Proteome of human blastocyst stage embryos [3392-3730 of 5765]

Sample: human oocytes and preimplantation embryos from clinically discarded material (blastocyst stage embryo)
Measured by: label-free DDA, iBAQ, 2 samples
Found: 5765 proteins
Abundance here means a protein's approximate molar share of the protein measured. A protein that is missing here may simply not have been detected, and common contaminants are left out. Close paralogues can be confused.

3392. ZFAND5, AN1-type zinc finger protein 5 | 5.3 ppm
3393. PRKAR2B, cAMP-dependent protein kinase type II-beta regulatory subunit | 5.3 ppm
3394. NIP7, 60S ribosome subunit biogenesis protein NIP7 homolog | 5.3 ppm
3395. CREB1, Cyclic AMP-responsive element-binding protein 1 | 5.3 ppm
3396. FDPS, Farnesyl pyrophosphate synthase | 5.3 ppm
3397. TRMU, Mitochondrial tRNA-specific 2-thiouridylase 1 | 5.3 ppm
3398. CTTNBP2NL, CTTNBP2 N-terminal-like protein | 5.3 ppm
3399. PDP2, [Pyruvate dehydrogenase [acetyl-transferring]]-phosphatase 2, mitochondrial | 5.3 ppm
3400. SALL4, Sal-like protein 4 | 5.3 ppm
3401. RPA3, Replication protein A 14 kDa subunit | 5.3 ppm
3402. MCAM, Cell surface glycoprotein MUC18 | 5.3 ppm
3403. AGA, N(4)-(beta-N-acetylglucosaminyl)-L-asparaginase | 5.3 ppm
3404. PKN1, Serine/threonine-protein kinase N1 | 5.3 ppm
3405. CUL7, Cullin-7 | 5.3 ppm
3406. TCF25, Ribosome quality control complex subunit TCF25 | 5.3 ppm
3407. BICRAL, BRD4-interacting chromatin-remodeling complex-associated protein-like | 5.2 ppm
3408. MAPKAPK3, MAP kinase-activated protein kinase 3 | 5.2 ppm
3409. DBR1, Lariat debranching enzyme | 5.2 ppm
3410. CALCOCO1, Calcium-binding and coiled-coil domain-containing protein 1 | 5.2 ppm
3411. PARN, Poly(A)-specific ribonuclease PARN | 5.2 ppm
3412. STK33, Serine/threonine-protein kinase 33 | 5.2 ppm
3413. NEU1, Sialidase-1 | 5.2 ppm
3414. POLDIP2, Polymerase delta-interacting protein 2 | 5.2 ppm
3415. SLC43A1, Large neutral amino acids transporter small subunit 3 | 5.2 ppm
3416. KIN, DNA/RNA-binding protein KIN17 | 5.2 ppm
3417. DNAJC7, DnaJ homolog subfamily C member 7 | 5.2 ppm
3418. ANKZF1, tRNA endonuclease ANKZF1 | 5.2 ppm
3419. SMPD4, Sphingomyelin phosphodiesterase 4 | 5.2 ppm
3420. TRAPPC8, Trafficking protein particle complex subunit 8 | 5.2 ppm
3421. MTNAP1, Mitochondrial nucleoid-associated protein 1 | 5.2 ppm
3422. CASC3, Protein CASC3 | 5.2 ppm
3423. CWF19L1, CWF19-like protein 1 | 5.2 ppm
3424. VPS26B, Vacuolar protein sorting-associated protein 26B | 5.2 ppm
3425. PPFIBP1, Liprin-beta-1 | 5.2 ppm
3426. TIMM10, Mitochondrial import inner membrane translocase subunit Tim10 | 5.2 ppm
3427. SCPEP1, Retinoid-inducible serine carboxypeptidase | 5.2 ppm
3428. RBM14, RNA-binding protein 14 | 5.2 ppm
3429. FHL2, Four and a half LIM domains protein 2 | 5.2 ppm
3430. AAR2, Protein AAR2 homolog | 5.2 ppm
3431. UBXN7, UBX domain-containing protein 7 | 5.2 ppm
3432. RAD50, DNA repair protein RAD50 | 5.2 ppm
3433. THOC1, THO complex subunit 1 | 5.2 ppm
3434. GATD1, Glutamine amidotransferase-like class 1 domain-containing protein 1 | 5.2 ppm
3435. RNF213, E3 ubiquitin-protein ligase RNF213 | 5.2 ppm
3436. KBTBD8, Kelch repeat and BTB domain-containing protein 8 | 5.1 ppm
3437. MRTFB, Myocardin-related transcription factor B | 5.1 ppm
3438. AAGAB, Alpha- and gamma-adaptin-binding protein p34 | 5.1 ppm
3439. ARFIP2, Arfaptin-2 | 5.1 ppm
3440. TRIM13, E3 ubiquitin-protein ligase TRIM13 | 5.1 ppm
3441. RBM33, RNA-binding protein 33 | 5.1 ppm
3442. VAC14, Protein VAC14 homolog | 5.1 ppm
3443. ARAP1, Arf-GAP with Rho-GAP domain, ANK repeat and PH domain-containing protein 1 | 5.1 ppm
3444. CD9, CD9 antigen | 5.1 ppm
3445. GPC4, Glypican-4 | 5.1 ppm
3446. RNF187, E3 ubiquitin-protein ligase RNF187 | 5.1 ppm
3447. PDP1, [Pyruvate dehydrogenase [acetyl-transferring]]-phosphatase 1, mitochondrial | 5.1 ppm
3448. SAFB, Scaffold attachment factor B1 | 5.1 ppm
3449. LCP1, Plastin-2 | 5.1 ppm
3450. CSNK1A1/CSNK1A1L, Casein kinase I isoform alpha | 5.1 ppm
3451. TMEM127, Transmembrane protein 127 | 5.1 ppm
3452. TBC1D10B, TBC1 domain family member 10B | 5.1 ppm
3453. RWDD1, RWD domain-containing protein 1 | 5.1 ppm
3454. TBK1, Serine/threonine-protein kinase TBK1 | 5.1 ppm
3455. TPRKB, EKC/KEOPS complex subunit TPRKB | 5.1 ppm
3456. TRAPPC6B, Trafficking protein particle complex subunit 6B | 5.1 ppm
3457. TRIM23, E3 ubiquitin-protein ligase TRIM23 | 5.1 ppm
3458. ITPKB, Inositol-trisphosphate 3-kinase B | 5 ppm
3459. DNM1, Dynamin-1 | 5 ppm
3460. ERO1A, ERO1-like protein alpha | 5 ppm
3461. PCDH11X/PCDH11Y, Protocadherin-11 X-linked | 5 ppm
3462. MEMO1, Protein MEMO1 | 5 ppm
3463. TERF2IP, Telomeric repeat-binding factor 2-interacting protein 1 | 5 ppm
3464. MYO3A, Myosin-IIIa | 5 ppm
3465. SBK1, Serine/threonine-protein kinase SBK1 | 5 ppm
3466. SCAMP3, Secretory carrier-associated membrane protein 3 | 5 ppm
3467. TSSC4, U5 small nuclear ribonucleoprotein TSSC4 | 5 ppm
3468. CPNE8, Copine-8 | 5 ppm
3469. MYBL2, Myb-related protein B | 5 ppm
3470. NXN, Nucleoredoxin | 5 ppm
3471. SMAD5, Mothers against decapentaplegic homolog 5 | 5 ppm
3472. TRIM33, E3 ubiquitin-protein ligase TRIM33 | 5 ppm
3473. PRP4K, Serine/threonine-protein kinase PRP4 homolog | 5 ppm
3474. RAD21, Double-strand-break repair protein rad21 homolog | 5 ppm
3475. PTPMT1, Phosphatidylglycerophosphatase and protein-tyrosine phosphatase 1 | 5 ppm
3476. CAST, Calpastatin | 5 ppm
3477. GTF3C1, General transcription factor 3C polypeptide 1 | 5 ppm
3478. PCYOX1L, Prenylcysteine oxidase 1-like | 5 ppm
3479. MIOS, GATOR2 complex protein MIOS | 5 ppm
3480. BANP, Protein BANP | 5 ppm
3481. MAN1A2, Mannosyl-oligosaccharide 1,2-alpha-mannosidase IB | 5 ppm
3482. PBXIP1, Pre-B-cell leukemia transcription factor-interacting protein 1 | 4.9 ppm
3483. ZSCAN10, Zinc finger and SCAN domain-containing protein 10 | 4.9 ppm
3484. ZMAT2, Zinc finger matrin-type protein 2 | 4.9 ppm
3485. ODR4, Protein odr-4 homolog | 4.9 ppm
3486. SUPT6H, Transcription elongation factor SPT6 | 4.9 ppm
3487. CNTNAP1, Contactin-associated protein 1 | 4.9 ppm
3488. SHC1, SHC-transforming protein 1 | 4.9 ppm
3489. ATAD2, ATPase family AAA domain-containing protein 2 | 4.9 ppm
3490. RPAP3, RNA polymerase II-associated protein 3 | 4.9 ppm
3491. IPO11, Importin-11 | 4.9 ppm
3492. GTDC1, tRNA-queuosine alpha-mannosyltransferase | 4.9 ppm
3493. ZCCHC3, Zinc finger CCHC domain-containing protein 3 | 4.9 ppm
3494. TSTD2, Thiosulfate sulfurtransferase/rhodanese-like domain-containing protein 2 | 4.9 ppm
3495. NUBP1, Cytosolic Fe-S cluster assembly factor NUBP1 | 4.9 ppm
3496. PTPN13, Tyrosine-protein phosphatase non-receptor type 13 | 4.9 ppm
3497. ARRB1, Beta-arrestin-1 | 4.9 ppm
3498. MAP7, Ensconsin | 4.9 ppm
3499. GLS, Glutaminase kidney isoform, mitochondrial | 4.9 ppm
3500. SDAD1, Protein SDA1 homolog | 4.9 ppm
3501. ALDH1A2, Retinal dehydrogenase 2 | 4.9 ppm
3502. PLXNA1, Plexin-A1 | 4.9 ppm
3503. KIF2C, Kinesin-like protein KIF2C | 4.9 ppm
3504. SPINT1, Kunitz-type protease inhibitor 1 | 4.9 ppm
3505. CACNA2D2, Voltage-dependent calcium channel subunit alpha-2/delta-2 | 4.9 ppm
3506. MTMR7, Phosphatidylinositol-3-phosphate phosphatase MTMR7 | 4.9 ppm
3507. ACSF3, Malonate--CoA ligase ACSF3, mitochondrial | 4.9 ppm
3508. MCM9, DNA helicase MCM9 | 4.9 ppm
3509. MRGBP, MRG/MORF4L-binding protein | 4.8 ppm
3510. NLE1, Notchless protein homolog 1 | 4.8 ppm
3511. PRR15, Proline-rich protein 15 | 4.8 ppm
3512. INSR, Insulin receptor | 4.8 ppm
3513. HIC2, Hypermethylated in cancer 2 protein | 4.8 ppm
3514. CNOT9, CCR4-NOT transcription complex subunit 9 | 4.8 ppm
3515. REEP4, Receptor expression-enhancing protein 4 | 4.8 ppm
3516. UBE3A, Ubiquitin-protein ligase E3A | 4.8 ppm
3517. RASA3, Ras GTPase-activating protein 3 | 4.8 ppm
3518. WDR53, WD repeat-containing protein 53 | 4.8 ppm
3519. KLHL12, Kelch-like protein 12 | 4.8 ppm
3520. ELOVL5, Very long chain fatty acid elongase 5 | 4.8 ppm
3521. ZNF106, Zinc finger protein 106 | 4.8 ppm
3522. MINDY2, Ubiquitin carboxyl-terminal hydrolase MINDY-2 | 4.8 ppm
3523. PHYH, Phytanoyl-CoA dioxygenase, peroxisomal | 4.8 ppm
3524. PGAP6, Post-GPI attachment to proteins factor 6 | 4.8 ppm
3525. EFL1, Elongation factor-like GTPase 1 | 4.8 ppm
3526. CIP2A, Protein CIP2A | 4.8 ppm
3527. GLE1, mRNA export factor GLE1 | 4.8 ppm
3528. BUD23, 18S rRNA (guanine-N(7))-methyltransferase | 4.8 ppm
3529. NF1, Neurofibromin | 4.8 ppm
3530. TM9SF4, Transmembrane 9 superfamily member 4 | 4.8 ppm
3531. HDHD2, Haloacid dehalogenase-like hydrolase domain-containing protein 2 | 4.8 ppm
3532. UTP25, U3 small nucleolar RNA-associated protein 25 homolog | 4.8 ppm
3533. PRKCI, Protein kinase C iota type | 4.8 ppm
3534. DHCR7, 7-dehydrocholesterol reductase | 4.8 ppm
3535. CLCC1, Chloride channel CLIC-like protein 1 | 4.8 ppm
3536. FGFR1OP2, FGFR1 oncogene partner 2 | 4.8 ppm
3537. MAN1B1, Endoplasmic reticulum mannosyl-oligosaccharide 1,2-alpha-mannosidase | 4.8 ppm
3538. SPTLC1, Serine palmitoyltransferase 1 | 4.7 ppm
3539. L2HGDH, L-2-hydroxyglutarate dehydrogenase, mitochondrial | 4.7 ppm
3540. LAMP2, Lysosome-associated membrane glycoprotein 2 | 4.7 ppm
3541. EFHC1, EF-hand domain-containing protein 1 | 4.7 ppm
3542. MYOF, Myoferlin | 4.7 ppm
3543. TRIM21, E3 ubiquitin-protein ligase TRIM21 | 4.7 ppm
3544. NSMCE1, Non-structural maintenance of chromosomes element 1 homolog | 4.7 ppm
3545. MTMR14, Phosphatidylinositol-3,5-bisphosphate 3-phosphatase MTMR14 | 4.7 ppm
3546. DHRS7, Dehydrogenase/reductase SDR family member 7 | 4.7 ppm
3547. DOCK7, Dedicator of cytokinesis protein 7 | 4.7 ppm
3548. RABGAP1, Rab GTPase-activating protein 1 | 4.7 ppm
3549. TRA2A, Transformer-2 protein homolog alpha | 4.7 ppm
3550. GRAMD1A, Protein Aster-A | 4.7 ppm
3551. PPP1R18, Phostensin | 4.7 ppm
3552. ATG2B, Autophagy-related protein 2 homolog B | 4.7 ppm
3553. ENSA, Alpha-endosulfine | 4.7 ppm
3554. PPP1R12A, Protein phosphatase 1 regulatory subunit 12A | 4.7 ppm
3555. GTF2E1, General transcription factor IIE subunit 1 | 4.7 ppm
3556. LIN54, Protein lin-54 homolog | 4.7 ppm
3557. GLIPR2, Golgi-associated plant pathogenesis-related protein 1 | 4.7 ppm
3558. ZNF414, Zinc finger protein 414 | 4.7 ppm
3559. NAV2, Neuron navigator 2 | 4.7 ppm
3560. NOL9, Polynucleotide 5'-hydroxyl-kinase NOL9 | 4.7 ppm
3561. KIF21A, Kinesin-like protein KIF21A | 4.7 ppm
3562. VPS45, Vacuolar protein sorting-associated protein 45 | 4.6 ppm
3563. SF3B4, Splicing factor 3B subunit 4 | 4.6 ppm
3564. SLC25A19, Mitochondrial thiamine pyrophosphate carrier | 4.6 ppm
3565. GNPAT, Dihydroxyacetone phosphate acyltransferase | 4.6 ppm
3566. CTNNA2, Catenin alpha-2 | 4.6 ppm
3567. ARAF, Serine/threonine-protein kinase A-Raf | 4.6 ppm
3568. WWC2, Protein WWC2 | 4.6 ppm
3569. DSN1, Kinetochore-associated protein DSN1 homolog | 4.6 ppm
3570. NUP88, Nuclear pore complex protein Nup88 | 4.6 ppm
3571. EIF2AK1, Eukaryotic translation initiation factor 2-alpha kinase 1 | 4.6 ppm
3572. PGPEP1, Pyroglutamyl-peptidase 1 | 4.6 ppm
3573. ERCC2, General transcription and DNA repair factor IIH helicase subunit XPD | 4.6 ppm
3574. PPP6R2, Serine/threonine-protein phosphatase 6 regulatory subunit 2 | 4.6 ppm
3575. PLEKHA2, Pleckstrin homology domain-containing family A member 2 | 4.6 ppm
3576. MYD88, Myeloid differentiation primary response protein MyD88 | 4.6 ppm
3577. NPEPL1, Probable aminopeptidase NPEPL1 | 4.6 ppm
3578. LAMTOR2, Ragulator complex protein LAMTOR2 | 4.6 ppm
3579. SLC6A6, Sodium- and chloride-dependent taurine transporter | 4.6 ppm
3580. GNAZ, Guanine nucleotide-binding protein G(z) subunit alpha | 4.6 ppm
3581. RMND5A, E3 ubiquitin-protein transferase RMND5A | 4.6 ppm
3582. SELENOT, Thioredoxin reductase-like selenoprotein T | 4.6 ppm
3583. CAT, Catalase | 4.6 ppm
3584. UGGT2, UDP-glucose:glycoprotein glucosyltransferase 2 | 4.6 ppm
3585. RRAS2, Ras-related protein R-Ras2 | 4.6 ppm
3586. C9orf40, Uncharacterized protein C9orf40 | 4.6 ppm
3587. PLCB4, 1-phosphatidylinositol 4,5-bisphosphate phosphodiesterase beta-4 | 4.6 ppm
3588. KCT2, Keratinocyte-associated transmembrane protein 2 | 4.6 ppm
3589. PHLPP1, PH domain leucine-rich repeat-containing protein phosphatase 1 | 4.6 ppm
3590. PWP1, Periodic tryptophan protein 1 homolog | 4.6 ppm
3591. PCDH1, Protocadherin-1 | 4.6 ppm
3592. PER1, Period circadian protein homolog 1 | 4.6 ppm
3593. COL1A2, Collagen alpha-2(I) chain | 4.6 ppm
3594. COG1, Conserved oligomeric Golgi complex subunit 1 | 4.6 ppm
3595. NADSYN1, Glutamine-dependent NAD(+) synthetase | 4.5 ppm
3596. TNK1, Non-receptor tyrosine-protein kinase TNK1 | 4.5 ppm
3597. IQSEC1, IQ motif and SEC7 domain-containing protein 1 | 4.5 ppm
3598. ZC3H14, Zinc finger CCCH domain-containing protein 14 | 4.5 ppm
3599. ELMOD2, ELMO domain-containing protein 2 | 4.5 ppm
3600. UBE2Q1, Ubiquitin-conjugating enzyme E2 Q1 | 4.5 ppm
3601. CUL2, Cullin-2 | 4.5 ppm
3602. MINDY3, Ubiquitin carboxyl-terminal hydrolase MINDY-3 | 4.5 ppm
3603. ADPRH, ADP-ribosylhydrolase ARH1 | 4.5 ppm
3604. TIMM17B, Mitochondrial import inner membrane translocase subunit Tim17-B | 4.5 ppm
3605. PES1, Pescadillo homolog | 4.5 ppm
3606. FAM3C, Protein FAM3C | 4.5 ppm
3607. STAG2, Cohesin subunit SA-2 | 4.5 ppm
3608. UBTF, Nucleolar transcription factor 1 | 4.5 ppm
3609. NEK1, Serine/threonine-protein kinase Nek1 | 4.5 ppm
3610. KLHDC4, Kelch domain-containing protein 4 | 4.5 ppm
3611. BOLA3, BolA-like protein 3 | 4.5 ppm
3612. WRN, Bifunctional 3'-5' exonuclease/ATP-dependent helicase WRN | 4.5 ppm
3613. KNOP1, Lysine-rich nucleolar protein 1 | 4.5 ppm
3614. SP3, Transcription factor Sp3 | 4.5 ppm
3615. MEN1, Menin | 4.5 ppm
3616. MAPK14, Mitogen-activated protein kinase 14 | 4.5 ppm
3617. C11orf54, Ester hydrolase C11orf54 | 4.4 ppm
3618. COQ7, NADPH-dependent 3-demethoxyubiquinone 3-hydroxylase, mitochondrial | 4.4 ppm
3619. LPP, Lipoma-preferred partner | 4.4 ppm
3620. DLG3, Disks large homolog 3 | 4.4 ppm
3621. PANK2, Pantothenate kinase 2, mitochondrial | 4.4 ppm
3622. STIL, SCL-interrupting locus protein | 4.4 ppm
3623. ASPH, Aspartyl/asparaginyl beta-hydroxylase | 4.4 ppm
3624. RBM22, Pre-mRNA-splicing factor RBM22 | 4.4 ppm
3625. MRPS2, Small ribosomal subunit protein uS2m | 4.4 ppm
3626. CLU, Clusterin | 4.4 ppm
3627. OVCA2, Esterase OVCA2 | 4.4 ppm
3628. NPTXR, Neuronal pentraxin receptor | 4.4 ppm
3629. TRIP12, E3 ubiquitin-protein ligase TRIP12 | 4.4 ppm
3630. SMARCD1, SWI/SNF-related matrix-associated actin-dependent regulator of chromatin subfamily D member 1 | 4.4 ppm
3631. CEND1, Cell cycle exit and neuronal differentiation protein 1 | 4.4 ppm
3632. MAST1, Microtubule-associated serine/threonine-protein kinase 1 | 4.4 ppm
3633. FAM50A, Protein FAM50A | 4.4 ppm
3634. NCKAP1, Nck-associated protein 1 | 4.4 ppm
3635. SLC38A2, Sodium-coupled neutral amino acid symporter 2 | 4.4 ppm
3636. GDPD1, Lysophospholipase D GDPD1 | 4.4 ppm
3637. SNX27, Sorting nexin-27 | 4.4 ppm
3638. CHD7, Chromodomain-helicase-DNA-binding protein 7 | 4.4 ppm
3639. NELFB, Negative elongation factor B | 4.4 ppm
3640. BARD1, BRCA1-associated RING domain protein 1 | 4.4 ppm
3641. BLTP1, Bridge-like lipid transfer protein family member 1 | 4.4 ppm
3642. TUT4, Terminal uridylyltransferase 4 | 4.3 ppm
3643. GFM2, Ribosome-releasing factor 2, mitochondrial | 4.3 ppm
3644. GBF1, Golgi-specific brefeldin A-resistance guanine nucleotide exchange factor 1 | 4.3 ppm
3645. ZFP36L1, mRNA decay activator protein ZFP36L1 | 4.3 ppm
3646. AGAP2, Arf-GAP with GTPase, ANK repeat and PH domain-containing protein 2 | 4.3 ppm
3647. JPH4, Junctophilin-4 | 4.3 ppm
3648. PPCDC, Phosphopantothenoylcysteine decarboxylase | 4.3 ppm
3649. NUMA1, Nuclear mitotic apparatus protein 1 | 4.3 ppm
3650. TRMT5, tRNA (guanine(37)-N(1))-methyltransferase | 4.3 ppm
3651. ADNP, Activity-dependent neuroprotector homeobox protein | 4.3 ppm
3652. CHST4, Carbohydrate sulfotransferase 4 | 4.3 ppm
3653. HARS2, Histidine--tRNA ligase, mitochondrial | 4.3 ppm
3654. KDM1B, Lysine-specific histone demethylase 2 | 4.3 ppm
3655. GRHL2, Grainyhead-like protein 2 homolog | 4.3 ppm
3656. ARHGAP12, Rho GTPase-activating protein 12 | 4.3 ppm
3657. CROCC, Rootletin | 4.3 ppm
3658. UAP1L1, UDP-N-acetylhexosamine pyrophosphorylase-like protein 1 | 4.3 ppm
3659. TLE1, Transducin-like enhancer protein 1 | 4.3 ppm
3660. PPP1R12C, Protein phosphatase 1 regulatory subunit 12C | 4.3 ppm
3661. PPP2R5D, Serine/threonine-protein phosphatase 2A 56 kDa regulatory subunit delta isoform | 4.3 ppm
3662. CENPH, Centromere protein H | 4.3 ppm
3663. PAF1, RNA polymerase II-associated factor 1 homolog | 4.3 ppm
3664. MOCS3, Adenylyltransferase and sulfurtransferase MOCS3 | 4.3 ppm
3665. MRPL38, Large ribosomal subunit protein mL38 | 4.3 ppm
3666. ATXN10, Ataxin-10 | 4.3 ppm
3667. THOC5, THO complex subunit 5 | 4.3 ppm
3668. TMEM65, Transmembrane protein 65 | 4.3 ppm
3669. UBTD2, Ubiquitin domain-containing protein 2 | 4.3 ppm
3670. GLS2, Glutaminase liver isoform, mitochondrial | 4.3 ppm
3671. SLC4A1AP, Kanadaptin | 4.3 ppm
3672. CD2BP2, CD2 antigen cytoplasmic tail-binding protein 2 | 4.2 ppm
3673. MTA3, Metastasis-associated protein MTA3 | 4.2 ppm
3674. PEX14, Peroxisomal membrane protein PEX14 | 4.2 ppm
3675. SACS, Sacsin | 4.2 ppm
3676. ARHGAP4, Rho GTPase-activating protein 4 | 4.2 ppm
3677. PPIL4, Peptidyl-prolyl cis-trans isomerase-like 4 | 4.2 ppm
3678. PRPS2, Ribose-phosphate pyrophosphokinase 2 | 4.2 ppm
3679. WDR37, WD repeat-containing protein 37 | 4.2 ppm
3680. SLK, STE20-like serine/threonine-protein kinase | 4.2 ppm
3681. TRMT6, tRNA (adenine(58)-N(1))-methyltransferase non-catalytic subunit TRM6 | 4.2 ppm
3682. WASF2, Actin-binding protein WASF2 | 4.2 ppm
3683. NUDT8, Mitochondrial coenzyme A diphosphatase NUDT8 | 4.2 ppm
3684. MRPL13, Large ribosomal subunit protein uL13m | 4.2 ppm
3685. PPM1E, Protein phosphatase 1E | 4.2 ppm
3686. TMEM260, Protein O-mannosyl-transferase TMEM260 | 4.2 ppm
3687. FKBP9, Peptidyl-prolyl cis-trans isomerase FKBP9 | 4.2 ppm
3688. RBM41, RNA-binding protein 41 | 4.2 ppm
3689. DHX38, Pre-mRNA-splicing factor ATP-dependent RNA helicase PRP16 | 4.2 ppm
3690. ARID1B, AT-rich interactive domain-containing protein 1B | 4.2 ppm
3691. CAMKK1, Calcium/calmodulin-dependent protein kinase kinase 1 | 4.2 ppm
3692. SCLY, Selenocysteine lyase | 4.2 ppm
3693. GATAD2A, Transcriptional repressor p66-alpha | 4.2 ppm
3694. GBA1, Lysosomal acid glucosylceramidase | 4.2 ppm
3695. RPAP1, RNA polymerase II-associated protein 1 | 4.2 ppm
3696. OTX2, Homeobox protein OTX2 | 4.2 ppm
3697. ALPK3, Alpha-protein kinase 3 | 4.2 ppm
3698. TRIM3, Tripartite motif-containing protein 3 | 4.2 ppm
3699. GLTP, Glycolipid transfer protein | 4.1 ppm
3700. HSPA2, Heat shock-related 70 kDa protein 2 | 4.1 ppm
3701. GALNT7, N-acetylgalactosaminyltransferase 7 | 4.1 ppm
3702. SESN1, Sestrin-1 | 4.1 ppm
3703. STAT6, Signal transducer and activator of transcription 6 | 4.1 ppm
3704. ZNF777, Zinc finger protein 777 | 4.1 ppm
3705. KDM3B, Lysine-specific demethylase 3B | 4.1 ppm
3706. SCYL2, SCY1-like protein 2 | 4.1 ppm
3707. AMACR, Alpha-methylacyl-CoA racemase | 4.1 ppm
3708. PABPC1L, Polyadenylate-binding protein 1-like | 4.1 ppm
3709. EED, Polycomb protein EED | 4.1 ppm
3710. COG2, Conserved oligomeric Golgi complex subunit 2 | 4.1 ppm
3711. NSD2, Histone-lysine N-methyltransferase NSD2 | 4.1 ppm
3712. SANBR, SANT and BTB domain regulator of class switch recombination | 4.1 ppm
3713. RABIF, Guanine nucleotide exchange factor MSS4 | 4.1 ppm
3714. NT5C3A, Cytosolic 5'-nucleotidase 3A | 4.1 ppm
3715. PABPC5, Polyadenylate-binding protein 5 | 4.1 ppm
3716. KLHL18, Kelch-like protein 18 | 4.1 ppm
3717. HNRNPUL1, Heterogeneous nuclear ribonucleoprotein U-like protein 1 | 4.1 ppm
3718. YIF1B, Protein YIF1B | 4.1 ppm
3719. RIOK2, Serine/threonine-protein kinase RIO2 | 4.1 ppm
3720. PDK3, [Pyruvate dehydrogenase (acetyl-transferring)] kinase isozyme 3, mitochondrial | 4.1 ppm
3721. IMPACT, Protein IMPACT | 4.1 ppm
3722. GOLGA4, Golgin subfamily A member 4 | 4.1 ppm
3723. DNAJC1, DnaJ homolog subfamily C member 1 | 4.1 ppm
3724. SOX12, Transcription factor SOX-12 | 4.1 ppm
3725. UPF3B, Regulator of nonsense transcripts 3B | 4.1 ppm
3726. TTC7B, Tetratricopeptide repeat protein 7B | 4.1 ppm
3727. FASTKD5, FAST kinase domain-containing protein 5, mitochondrial | 4 ppm
3728. SPC25, Kinetochore protein Spc25 | 4 ppm
3729. MIPEP, Mitochondrial intermediate peptidase | 4 ppm
3730. MYO1C, Unconventional myosin-Ic | 4 ppm